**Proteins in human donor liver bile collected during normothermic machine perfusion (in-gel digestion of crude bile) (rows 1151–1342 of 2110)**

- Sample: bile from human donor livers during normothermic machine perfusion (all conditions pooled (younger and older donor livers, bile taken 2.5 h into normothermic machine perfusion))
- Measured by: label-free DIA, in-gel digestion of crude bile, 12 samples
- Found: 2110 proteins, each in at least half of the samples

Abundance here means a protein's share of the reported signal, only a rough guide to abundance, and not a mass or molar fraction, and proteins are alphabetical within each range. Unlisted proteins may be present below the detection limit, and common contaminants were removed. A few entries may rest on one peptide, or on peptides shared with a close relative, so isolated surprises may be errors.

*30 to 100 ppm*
ACTR1A (Alpha-centractin); AGR2 (Anterior gradient protein 2 homolog); AHCYL1 (S-adenosylhomocysteine hydrolase-like protein 1); ANGPTL3 (Angiopoietin-related protein 3); ANK3 (Ankyrin-3); API5 (Apoptosis inhibitor 5); APMAP (Adipocyte plasma membrane-associated protein); APOC1 (Apolipoprotein C-I); ARPIN (Arpin); ATP1B1 (Sodium/potassium-transporting ATPase subunit beta-1); ATP2B4 (Plasma membrane calcium-transporting ATPase 4); ATP5F1C (ATP synthase F(1) complex subunit gamma, mitochondrial); ATP5PB (ATP synthase peripheral stalk subunit b, mitochondrial); ATP8B1 (Phospholipid-transporting ATPase IC); B4GALT1 (Beta-1,4-galactosyltransferase 1); BZW1 (eIF5-mimic protein 2); CABIN1 (Calcineurin-binding protein cabin-1); CAMK2D (Calcium/calmodulin-dependent protein kinase type II subunit delta); CAMP (Cathelicidin antimicrobial peptide); CAPN2 (Calpain-2 catalytic subunit); CARHSP1 (Calcium-regulated heat-stable protein 1).
CD63 (CD63 antigen); CHP1 (Calcineurin B homologous protein 1); COPA (Coatomer subunit alpha); COPB2 (Coatomer subunit beta'); COPG1 (Coatomer subunit gamma-1); COPS5 (COP9 signalosome complex subunit 5); COPS6 (COP9 signalosome complex subunit 6); CORO1A (Coronin-1A); COX6C (Cytochrome c oxidase subunit 6C); CPQ (Carboxypeptidase Q); CRISP3 (Cysteine-rich secretory protein 3); CTNNA1 (Catenin alpha-1); CTSC (Dipeptidyl peptidase 1); CTSG (Cathepsin G); CTSH (Pro-cathepsin H); CUL2 (Cullin-2); CYRIB (CYFIP-related Rac1 interactor B); DBR1 (Lariat debranching enzyme); DCPS (m7GpppX diphosphatase); DCTN2 (Dynactin subunit 2); DDX17 (Probable ATP-dependent RNA helicase DDX17).
DECR1 (2,4-dienoyl-CoA reductase [(3E)-enoyl-CoA-producing], mitochondrial); DHRS7 (Dehydrogenase/reductase SDR family member 7); DHX9 (ATP-dependent RNA helicase A); DIAPH1 (Protein diaphanous homolog 1); DNASE2 (Deoxyribonuclease-2-alpha); DPP9 (Dipeptidyl peptidase 9); DSG2 (Desmoglein-2); EEF1B2 (Elongation factor 1-beta); EIF3B (Eukaryotic translation initiation factor 3 subunit B); EIF3K (Eukaryotic translation initiation factor 3 subunit K); ENPP2 (Autotaxin); ERP44 (Endoplasmic reticulum resident protein 44); ETF1 (Eukaryotic peptide chain release factor subunit 1); F10 (Coagulation factor X); F13B (Coagulation factor XIII B chain); FAHD2A (Oxaloacetate tautomerase FAHD2A, mitochondrial); FBLN5 (Fibulin-5); FCGRT (IgG receptor FcRn large subunit p51); FCN3 (Ficolin-3); FETUB (Fetuin-B); FOLH1 (Glutamate carboxypeptidase 2).
FUBP1 (Far upstream element-binding protein 1); GALE (UDP-glucose 4-epimerase); GAMT (Guanidinoacetate N-methyltransferase); GARS1 (Glycine--tRNA ligase); GART (Trifunctional purine biosynthetic protein adenosine-3); GFPT1 (Glutamine--fructose-6-phosphate aminotransferase [isomerizing] 1); GNA13 (Guanine nucleotide-binding protein subunit alpha-13); GOLPH3 (Golgi phosphoprotein 3); GPNMB (Transmembrane glycoprotein NMB); GRB2 (Growth factor receptor-bound protein 2); GSTM3 (Glutathione S-transferase Mu 3); GYG1 (Glycogenin-1); H1-0 (Histone H1.0); H2AC21 (Histone H2A type 2-B); H6PD (GDH/6PGL endoplasmic bifunctional protein); HADH (Hydroxyacyl-coenzyme A dehydrogenase, mitochondrial); HBQ1 (Hemoglobin subunit theta-1); HNRNPAB (Heterogeneous nuclear ribonucleoprotein A/B); HPGD (15-hydroxyprostaglandin dehydrogenase [NAD(+)]); HSPA13 (Heat shock 70 kDa protein 13); IDI1 (Isopentenyl-diphosphate Delta-isomerase 1).
IGKJ1 (Immunoglobulin kappa joining 1); IGLV2-14 (Immunoglobulin lambda variable 2-14); IGSF8 (Immunoglobulin superfamily member 8); ILF2 (Interleukin enhancer-binding factor 2); ILF3 (Interleukin enhancer-binding factor 3); IPO9 (Importin-9); KHSRP (Far upstream element-binding protein 2); LACTB2 (Endoribonuclease LACTB2); LDLR (Low-density lipoprotein receptor); LMNB1 (Lamin-B1); LPP (Lipoma-preferred partner); LRRC57 (Leucine-rich repeat-containing protein 57); LRRC59 (Leucine-rich repeat-containing protein 59); MAN2A1 (Alpha-mannosidase 2); MCU (Calcium uniporter protein, mitochondrial); MET (Hepatocyte growth factor receptor); MGLL (Monoglyceride lipase); MLEC (Malectin); MYH14 (Myosin-14); MYO18A (Unconventional myosin-XVIIIa); NAGA (Alpha-N-acetylgalactosaminidase).
NAXE (NAD(P)H-hydrate epimerase); NCKAP1 (Nck-associated protein 1); NPC1L1 (NPC1-like intracellular cholesterol transporter 1); NPM1 (Nucleophosmin); NQO1 (NAD(P)H dehydrogenase [quinone] 1); NUDC (Nuclear migration protein nudC); OTC (Ornithine transcarbamylase, mitochondrial); OXSR1 (Serine/threonine-protein kinase OSR1); PDLIM5 (PDZ and LIM domain protein 5); PEF1 (Peflin); PHB1 (Prohibitin 1); PIP4K2A (Phosphatidylinositol 5-phosphate 4-kinase type-2 alpha); PIPOX (Peroxisomal sarcosine oxidase); PLXNB2 (Plexin-B2); PNPO (Pyridoxine-5'-phosphate oxidase); PPCS (Phosphopantothenate--cysteine ligase); PPP1CC (Serine/threonine-protein phosphatase PP1-gamma catalytic subunit); PPP1R7 (Protein phosphatase 1 regulatory subunit 7); PRDX4 (Peroxiredoxin-4); PROCR (Endothelial protein C receptor); PRPS2 (Ribose-phosphate pyrophosphokinase 2).
PSMB10 (Proteasome subunit beta type-10); PSMD1 (26S proteasome non-ATPase regulatory subunit 1); PSMD14 (26S proteasome non-ATPase regulatory subunit 14); PSMD3 (26S proteasome non-ATPase regulatory subunit 3); PSMD6 (26S proteasome non-ATPase regulatory subunit 6); PTBP2 (Polypyrimidine tract-binding protein 2); PTGR2 (Prostaglandin reductase 2); PYGB (Glycogen phosphorylase, brain form); RAB14 (Ras-related protein Rab-14); RAB2A (Ras-related protein Rab-2A); RANGAP1 (Ran GTPase-activating protein 1); RBBP9 (Serine hydrolase RBBP9); RBM8A (RNA-binding protein 8A); RBMX (RNA-binding motif protein, X chromosome); REG1A (Lithostathine-1-alpha); RIF1 (Telomere-associated protein RIF1); RPL18 (Large ribosomal subunit protein eL18); RPL23A (Large ribosomal subunit protein uL23); RPL5 (Large ribosomal subunit protein uL18); RPS11 (Small ribosomal subunit protein uS17); RPS12 (Small ribosomal subunit protein eS12).
RPS27L (Ribosomal protein eS27-like); RPS9 (Small ribosomal subunit protein uS4); RRAS (Ras-related protein R-Ras); RTN4 (Reticulon-4); SARS1 (Serine--tRNA ligase, cytoplasmic); SCARB2 (Lysosome membrane protein 2); SCFD1 (Sec1 family domain-containing protein 1); SDC4 (Syndecan-4); SDF4 (45 kDa calcium-binding protein); SDHB (Succinate dehydrogenase [ubiquinone] iron-sulfur subunit, mitochondrial); SDS (L-serine dehydratase/L-threonine deaminase); SEC22B (Vesicle-trafficking protein SEC22b); SEMA4B (Semaphorin-4B); SEPHS2 (Selenide, water dikinase 2); SEPTIN2 (Septin-2); SERPINB6 (Serpin B6); SERPINB9 (Serpin B9); SGTA (Small glutamine-rich tetratricopeptide repeat-containing protein alpha); SHMT2 (Serine hydroxymethyltransferase, mitochondrial); SHPK (Sedoheptulokinase); SNCA (Alpha-synuclein).
SNRPD2 (Small nuclear ribonucleoprotein Sm D2); SRPRA (Signal recognition particle receptor subunit alpha); STRAP (Serine-threonine kinase receptor-associated protein); STT3A (Dolichyl-diphosphooligosaccharide--protein glycosyltransferase subunit STT3A); SUMO2 (Small ubiquitin-related modifier 2); TANGO2 (Transport and Golgi organization protein 2 homolog); TBCB (Tubulin-folding cofactor B); TFRC (Transferrin receptor protein 1); TIPRL (TIP41-like protein); TMEM109 (Voltage-gated monoatomic cation channel TMEM109); TNS1 (Tensin-1); TNXB (Tenascin-X); TSG101 (Tumor susceptibility gene 101 protein); TYMP (Thymidine phosphorylase); UGGT1 (UDP-glucose:glycoprotein glucosyltransferase 1); USP15 (Ubiquitin carboxyl-terminal hydrolase 15); USP7 (Ubiquitin carboxyl-terminal hydrolase 7); USP9Y (Ubiquitin carboxyl-terminal hydrolase 9Y); VAPA (Vesicle-associated membrane protein-associated protein A); VDAC3 (Non-selective voltage-gated ion channel VDAC3); XPNPEP1 (Xaa-Pro aminopeptidase 1).
XRCC5 (X-ray repair cross-complementing protein 5); YARS1 (Tyrosine--tRNA ligase, cytoplasmic); YKT6 (Synaptobrevin homolog YKT6).